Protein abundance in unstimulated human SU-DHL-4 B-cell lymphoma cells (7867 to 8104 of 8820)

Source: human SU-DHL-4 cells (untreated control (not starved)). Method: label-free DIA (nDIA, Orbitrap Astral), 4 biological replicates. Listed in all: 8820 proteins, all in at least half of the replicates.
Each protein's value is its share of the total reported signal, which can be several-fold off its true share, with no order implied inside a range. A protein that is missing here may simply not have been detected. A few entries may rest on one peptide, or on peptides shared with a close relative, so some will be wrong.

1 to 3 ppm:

| gene | accession | name |
| --- | --- | --- |
| ABCD4 | O14678 | Lysosomal cobalamin transporter ABCD4 |
| ABHD17A | Q96GS6 | Alpha/beta hydrolase domain-containing protein 17A |
| ABITRAM | Q9NX38 | Protein Abitram |
| ADORA2A | P29274 | Adenosine receptor A2a |
| ALKBH1 | Q13686 | Nucleic acid dioxygenase ALKBH1 |
| AMACR | Q9UHK6 | Alpha-methylacyl-CoA racemase |
| ANKRD46 | Q86W74 | Ankyrin repeat domain-containing protein 46 |
| APPBP2 | Q92624 | Amyloid protein-binding protein 2 |
| ARHGAP44 | Q17R89 | Rho GTPase-activating protein 44 |
| ARMC5 | Q96C12 | Armadillo repeat-containing protein 5 |
| ASPHD2 | Q6ICH7 | Aspartate beta-hydroxylase domain-containing protein 2 |
| BAHD1 | Q8TBE0 | Bromo adjacent homology domain-containing 1 protein |
| BANK1 | Q8NDB2 | B-cell scaffold protein with ankyrin repeats |
| BCL9 | O00512 | B-cell CLL/lymphoma 9 protein |
| BMI1 | P35226 | Polycomb complex protein BMI-1 |
| BMPR1A | P36894 | Bone morphogenetic protein receptor type-1A |
| BNIP3L | O60238 | BCL2/adenovirus E1B 19 kDa protein-interacting protein 3-like |
| BRF2 | Q9HAW0 | Transcription factor IIIB 50 kDa subunit |
| BRMS1L | Q5PSV4 | Breast cancer metastasis-suppressor 1-like protein |
| BTBD1 | Q9H0C5 | BTB/POZ domain-containing protein 1 |
| BTG1 | P62324 | Protein BTG1 |
| BTLA | Q7Z6A9 | B- and T-lymphocyte attenuator |
| C15orf39 | Q6ZRI6 | Uncharacterized protein C15orf39 |
| C16orf86 | Q6ZW13 | Uncharacterized protein C16orf86 |
| C2orf88 | Q9BSF0 | Small membrane A-kinase anchor protein |
| C5orf63 | A6NC05 | Glutaredoxin-like protein C5orf63 |
| CCDC141 | Q6ZP82 | Coiled-coil domain-containing protein 141 |
| CDC42EP2 | O14613 | Cdc42 effector protein 2 |
| CEP112 | Q8N8E3 | Centrosomal protein of 112 kDa |
| CEP20 | Q96NB1 | Centrosomal protein 20 |
| CLEC11A | Q9Y240 | C-type lectin domain family 11 member A |
| CMC4 | P56277 | Cx9C motif-containing protein 4 |
| CMTM8 | Q8IZV2 | CKLF-like MARVEL transmembrane domain-containing protein 8 |
| COL3A1 | P02461 | Collagen alpha-1(III) chain |
| COQ2 | Q96H96 | 4-hydroxybenzoate polyprenyltransferase, mitochondrial |
| COQ4 | Q9Y3A0 | Ubiquinone biosynthesis protein COQ4 homolog, mitochondrial |
| COX7B | P24311 | Cytochrome c oxidase subunit 7B, mitochondrial |
| CPNE7 | Q9UBL6 | Copine-7 |
| CRTC3 | Q6UUV7 | CREB-regulated transcription coactivator 3 |
| CRY2 | Q49AN0 | Cryptochrome-2 |
| CSF2RB | P32927 | Cytokine receptor common subunit beta |
| CSGALNACT2 | Q8N6G5 | Chondroitin sulfate N-acetylgalactosaminyltransferase 2 |
| CSPP1 | Q1MSJ5 | Centrosome and spindle pole-associated protein 1 |
| DCAF17 | Q5H9S7 | DDB1- and CUL4-associated factor 17 |
| DCAF8L2 | P0C7V8 | DDB1- and CUL4-associated factor 8-like protein 2 |
| DCD | P81605 | Dermcidin |
| DCLRE1B | Q9H816 | 5' exonuclease Apollo |
| DCUN1D2 | Q6PH85 | DCN1-like protein 2 |
| DEAF1 | O75398 | Deformed epidermal autoregulatory factor 1 homolog |
| DENND1B | Q6P3S1 | DENN domain-containing protein 1B |
| DEPTOR | Q8TB45 | DEP domain-containing mTOR-interacting protein |
| DGKQ | P52824 | Diacylglycerol kinase theta |
| DNAJC15 | Q9Y5T4 | DnaJ homolog subfamily C member 15 |
| DYRK2 | Q92630 | Dual specificity tyrosine-phosphorylation-regulated kinase 2 |
| E2F3 | O00716 | Transcription factor E2F3 |
| E2F8 | A0AVK6 | Transcription factor E2F8 |
| EEIG1 | Q5T9C2 | Early estrogen-induced gene 1 protein |
| EFCAB14 | O75071 | EF-hand calcium-binding domain-containing protein 14 |
| EIF2AK1 | Q9BQI3 | Eukaryotic translation initiation factor 2-alpha kinase 1 |
| EME1 | Q96AY2 | Structure-specific endonuclease subunit EME1 |
| ETAA1 | Q9NY74 | Ewing's tumor-associated antigen 1 |
| ETV6 | P41212 | Transcription factor ETV6 |
| EURL | Q9NYK6 | Protein EURL homolog |
| EYA2 | O00167 | Protein phosphatase EYA2 |
| FAM234B | A2RU67 | Protein FAM234B |
| FAM3A | P98173 | Protein FAM3A |
| FAM53C | Q9NYF3 | Protein FAM53C |
| FAM83G | A6ND36 | Protein FAM83G |
| FBXO32 | Q969P5 | F-box only protein 32 |
| FSD1L | Q9BXM9 | FSD1-like protein |
| FUNDC1 | Q8IVP5 | FUN14 domain-containing protein 1 |
| GID4 | Q8IVV7 | Glucose-induced degradation protein 4 homolog |
| GMCL1 | Q96IK5 | Germ cell-less protein-like 1 |
| GRID2 | O43424 | Glutamate receptor ionotropic, delta-2 |
| GTF2A2 | P52657 | Transcription initiation factor IIA subunit 2 |
| GTF3A | Q92664 | Transcription factor IIIA |
| HAL | P42357 | Histidine ammonia-lyase |
| HMGN4 | O00479 | High mobility group nucleosome-binding domain-containing protein 4 |
| IFI27L2 | Q9H2X8 | Interferon alpha-inducible protein 27-like protein 2 |
| IFT140 | Q96RY7 | Intraflagellar transport protein 140 homolog |
| IFT80 | Q9P2H3 | Intraflagellar transport protein 80 homolog |
| IL10RB | Q08334 | Interleukin-10 receptor subunit beta |
| IL27RA | Q6UWB1 | Interleukin-27 receptor subunit alpha |
| JPH1 | Q9HDC5 | Junctophilin-1 |
| KLHL24 | Q6TFL4 | Kelch-like protein 24 |
| KLHL25 | Q9H0H3 | Kelch-like protein 25 |
| KLHL5 | Q96PQ7 | Kelch-like protein 5 |
| KMT2E | Q8IZD2 | Inactive histone-lysine N-methyltransferase 2E |
| LAIR1 | Q6GTX8 | Leukocyte-associated immunoglobulin-like receptor 1 |
| LDHAL6A | Q6ZMR3 | L-lactate dehydrogenase A-like 6A |
| LIN37 | Q96GY3 | Protein lin-37 homolog |
| LPAR5 | Q9H1C0 | Lysophosphatidic acid receptor 5 |
| LRRC8B | Q6P9F7 | Volume-regulated anion channel subunit LRRC8B |
| MAP3K11 | Q16584 | Mitogen-activated protein kinase kinase kinase 11 |
| MARCHF7 | Q9H992 | E3 ubiquitin-protein ligase MARCHF7 |
| MBNL2 | Q5VZF2 | Muscleblind-like protein 2 |
| MBTPS1 | Q14703 | Membrane-bound transcription factor site-1 protease |
| MCM10 | Q7L590 | Protein MCM10 homolog |
| METTL18 | O95568 | Histidine protein methyltransferase 1 homolog |
| METTL25 | Q8N6Q8 | Probable methyltransferase-like protein 25 |
| METTL4 | Q8N3J2 | N(6)-adenine-specific methyltransferase METTL4 |
| MIGA2 | Q7L4E1 | Mitoguardin 2 |
| MINDY1 | Q8N5J2 | Ubiquitin carboxyl-terminal hydrolase MINDY-1 |
| MKNK1 | Q9BUB5 | MAP kinase-interacting serine/threonine-protein kinase 1 |
| MMACHC | Q9Y4U1 | Cyanocobalamin reductase / alkylcobalamin dealkylase |
| MPHOSPH9 | Q99550 | M-phase phosphoprotein 9 |
| MPND | Q8N594 | MPN domain-containing protein |
| MTBP | Q96DY7 | Mdm2-binding protein |
| MTCL1 | Q9Y4B5 | Microtubule cross-linking factor 1 |
| MTURN | Q8N3F0 | Maturin |
| MUS81 | Q96NY9 | Structure-specific endonuclease subunit MUS81 |
| MXD3 | Q9BW11 | Max dimerization protein 3 |
| NAGPA | Q9UK23 | N-acetylglucosamine-1-phosphodiester alpha-N-acetylglucosaminidase |
| NCOA1 | Q15788 | Nuclear receptor coactivator 1 |
| NCOA4 | Q13772 | Nuclear receptor coactivator 4 |
| NEK2 | P51955 | Serine/threonine-protein kinase Nek2 |
| NEK8 | Q86SG6 | Serine/threonine-protein kinase Nek8 |
| NEMP2 | A6NFY4 | Nuclear envelope integral membrane protein 2 |
| NMI | Q13287 | N-myc-interactor |
| NOTCH1 | P46531 | Neurogenic locus notch homolog protein 1 |
| NPIPB5/NPIPB4/NPIPB12/… | A8MRT5 | Nuclear pore complex-interacting protein family member B5 |
| NUAK2 | Q9H093 | NUAK family SNF1-like kinase 2 |
| NYAP2 | Q9P242 | Neuronal tyrosine-phosphorylated phosphoinositide-3-kinase adapter 2 |
| OTUD3 | Q5T2D3 | OTU domain-containing protein 3 |
| P2RY11 | Q96G91 | P2Y purinoceptor 11 |
| PARD6A | Q9NPB6 | Partitioning defective 6 homolog alpha |
| PARP14 | Q460N5 | Protein mono-ADP-ribosyltransferase PARP14 |
| PCBP4 | P57723 | Poly(rC)-binding protein 4 |
| PCED1B | Q96HM7 | PC-esterase domain-containing protein 1B |
| PDE7A | Q13946 | High affinity 3',5'-cyclic-AMP phosphodiesterase 7A |
| PDSS1 | Q5T2R2 | All trans-polyprenyl-diphosphate synthase PDSS1 |
| PEX12 | O00623 | Peroxisome assembly protein 12 |
| PHF11 | Q9UIL8 | PHD finger protein 11 |
| PHLPP2 | Q6ZVD8 | PH domain leucine-rich repeat-containing protein phosphatase 2 |
| PIGL | Q9Y2B2 | N-acetylglucosaminyl-phosphatidylinositol de-N-acetylase |
| PIGW | Q7Z7B1 | Glucosaminyl-phosphatidylinositol-acyltransferase PIGW |
| PJA2 | O43164 | E3 ubiquitin-protein ligase Praja-2 |
| PLAGL2 | Q9UPG8 | Zinc finger protein PLAGL2 |
| PLEKHA8 | Q96JA3 | Pleckstrin homology domain-containing family A member 8 |
| PMS2CL | Q68D20 | Protein PMS2CL |
| PPARD | Q03181 | Peroxisome proliferator-activated receptor delta |
| PPARGC1A | Q9UBK2 | Peroxisome proliferator-activated receptor gamma coactivator 1-alpha |
| PRELID3B | Q9Y3B1 | PRELI domain containing protein 3B |
| PTP4A1 | Q93096 | Protein tyrosine phosphatase type IVA 1 |
| PWP2 | Q15269 | Periodic tryptophan protein 2 homolog |
| RAB11FIP2 | Q7L804 | Rab11 family-interacting protein 2 |
| RAPGEF5 | Q92565 | Rap guanine nucleotide exchange factor 5 |
| RCAN3 | Q9UKA8 | Calcipressin-3 |
| RCBTB2 | O95199 | RCC1 and BTB domain-containing protein 2 |
| RDH12 | Q96NR8 | Retinol dehydrogenase 12 |
| RNF34 | Q969K3 | E3 ubiquitin-protein ligase RNF34 |
| RNF7 | Q9UBF6 | RING-box protein 2 |
| RNFT2 | Q96EX2 | E3 ubiquitin-protein ligase RNFT2 |
| RPUSD1 | Q9UJJ7 | RNA pseudouridylate synthase domain-containing protein 1 |
| RYBP | Q8N488 | RING1 and YY1-binding protein |
| SCAMP5 | Q8TAC9 | Secretory carrier-associated membrane protein 5 |
| SDHAF1 | A6NFY7 | Succinate dehydrogenase assembly factor 1, mitochondrial |
| SDHAF3 | Q9NRP4 | Succinate dehydrogenase assembly factor 3, mitochondrial |
| SEMA4D | Q92854 | Semaphorin-4D |
| SESN3 | P58005 | Sestrin-3 |
| SETDB2 | Q96T68 | Histone-lysine N-methyltransferase SETDB2 |
| SGSM3 | Q96HU1 | Small G protein signaling modulator 3 |
| SH3BP5L | Q7L8J4 | SH3 domain-binding protein 5-like |
| SHOX2 | O60902 | Short stature homeobox protein 2 |
| SIAH2 | O43255 | E3 ubiquitin-protein ligase SIAH2 |
| SIX4 | Q9UIU6 | Homeobox protein SIX4 |
| SLC15A3 | Q8IY34 | Solute carrier family 15 member 3 |
| SLC36A1 | Q7Z2H8 | Proton-coupled amino acid transporter 1 |
| SLC9B2 | Q86UD5 | Sodium/hydrogen exchanger 9B2 |
| SLX4IP | Q5VYV7 | Protein SLX4IP |
| SNX16 | P57768 | Sorting nexin-16 |
| SP4 | Q02446 | Transcription factor Sp4 |
| SYT17 | Q9BSW7 | Synaptotagmin-17 |
| TAF13 | Q15543 | Transcription initiation factor TFIID subunit 13 |
| TAF1B | Q53T94 | TATA box-binding protein-associated factor RNA polymerase I subunit B |
| TECPR2 | O15040 | Tectonin beta-propeller repeat-containing protein 2 |
| TEN1 | Q86WV5 | CST complex subunit TEN1 |
| TESK2 | Q96S53 | Dual specificity testis-specific protein kinase 2 |
| TESMIN | Q9Y4I5 | Tesmin |
| TESPA1 | A2RU30 | Protein TESPA1 |
| TGFBR2 | P37173 | TGF-beta receptor type-2 |
| THAP4 | Q8WY91 | Peroxynitrite isomerase THAP4 |
| THAP9 | Q9H5L6 | DNA transposase THAP9 |
| TLCD1 | Q96CP7 | TLC domain-containing protein 1 |
| TM2D1 | Q9BX74 | TM2 domain-containing protein 1 |
| TMEM18 | Q96B42 | Transmembrane protein 18 |
| TMEM39B | Q9GZU3 | Transmembrane protein 39B |
| TPRN | Q4KMQ1 | Taperin |
| TRIM47 | Q96LD4 | E3 ubiquitin-protein ligase TRIM47 |
| TRIM59 | Q8IWR1 | Tripartite motif-containing protein 59 |
| TRMT2B | Q96GJ1 | tRNA (uracil-5-)-methyltransferase homolog B |
| TROAP | Q12815 | Tastin |
| TSPYL2 | Q9H2G4 | Testis-specific Y-encoded-like protein 2 |
| TUBE1 | Q9UJT0 | Tubulin epsilon chain |
| TXNDC11 | Q6PKC3 | Thioredoxin domain-containing protein 11 |
| TXNDC16 | Q9P2K2 | Thioredoxin domain-containing protein 16 |
| UBALD2 | Q8IYN6 | UBA-like domain-containing protein 2 |
| UBASH3A | P57075 | Ubiquitin-associated and SH3 domain-containing protein A |
| UBL3 | O95164 | Ubiquitin-like protein 3 |
| UBTD2 | Q8WUN7 | Ubiquitin domain-containing protein 2 |
| UMAD1 | C9J7I0 | UBAP1-MVB12-associated (UMA)-domain containing protein 1 |
| USP1 | O94782 | Ubiquitin carboxyl-terminal hydrolase 1 |
| USP30 | Q70CQ3 | Ubiquitin carboxyl-terminal hydrolase 30 |
| USP33 | Q8TEY7 | Ubiquitin carboxyl-terminal hydrolase 33 |
| UXS1 | Q8NBZ7 | UDP-glucuronic acid decarboxylase 1 |
| WDR83OS | Q9Y284 | PAT complex subunit Asterix |
| WHAMM | Q8TF30 | WASP homolog-associated protein with actin, membranes and microtubules |
| XPR1 | Q9UBH6 | Solute carrier family 53 member 1 |
| YDJC | A8MPS7 | Carbohydrate deacetylase |
| ZBTB7B | O15156 | Zinc finger and BTB domain-containing protein 7B |
| ZC3H10 | Q96K80 | Zinc finger CCCH domain-containing protein 10 |
| ZC3H6 | P61129 | Zinc finger CCCH domain-containing protein 6 |
| ZDHHC12 | Q96GR4 | Palmitoyltransferase ZDHHC12 |
| ZFP1 | Q6P2D0 | Zinc finger protein 1 homolog |
| ZFP62 | Q8NB50 | Zinc finger protein 62 homolog |
| ZFP82 | Q8N141 | Zinc finger protein 82 homolog |
| ZFPM1 | Q8IX07 | Zinc finger protein ZFPM1 |
| ZKSCAN3 | Q9BRR0 | Zinc finger protein with KRAB and SCAN domains 3 |
| ZMYM6 | O95789 | Zinc finger MYM-type protein 6 |
| ZNF121 | P58317 | Zinc finger protein 121 |
| ZNF136 | P52737 | Zinc finger protein 136 |
| ZNF195 | O14628 | Zinc finger protein 195 |
| ZNF250 | P15622 | Zinc finger protein 250 |
| ZNF263 | O14978 | Zinc finger protein 263 |
| ZNF408 | Q9H9D4 | Zinc finger protein 408 |
| ZNF507 | Q8TCN5 | Zinc finger protein 507 |
| ZNF581 | Q9P0T4 | Zinc finger protein 581 |
| ZNF587 | Q96SQ5 | Zinc finger protein 587 |
| ZNF623 | O75123 | Zinc finger protein 623 |
| ZNF653 | Q96CK0 | Zinc finger protein 653 |
| ZNF672 | Q499Z4 | Zinc finger protein 672 |
| ZNF770 | Q6IQ21 | Zinc finger protein 770 |
| ZNF771 | Q7L3S4 | Zinc finger protein 771 |
| ZNF783 | Q6ZMS7 | Zinc finger protein 783 |
| ZNF98 | A6NK75 | Zinc finger protein 98 |
| ZRANB3 | Q5FWF4 | DNA annealing helicase and endonuclease ZRANB3 |
| ZSCAN21 | Q9Y5A6 | Zinc finger and SCAN domain-containing protein 21 |
| ZZZ3 | Q8IYH5 | ZZ-type zinc finger-containing protein 3 |